Title: Os02g0717800 Os02g0717800 protein, Oryza sativa [Q0DY39]

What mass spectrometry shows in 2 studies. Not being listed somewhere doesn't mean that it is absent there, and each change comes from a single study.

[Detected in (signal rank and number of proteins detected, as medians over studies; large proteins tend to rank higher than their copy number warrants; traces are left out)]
• seed: #820 of 6000 (1 study)

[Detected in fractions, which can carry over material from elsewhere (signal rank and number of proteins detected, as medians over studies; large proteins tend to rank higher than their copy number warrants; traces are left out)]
• mature grain, starch granules: #320 of 1200 (1 study)

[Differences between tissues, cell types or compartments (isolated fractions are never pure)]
• Oryza sativa | seed vs leaf | 3.4x higher (n=3)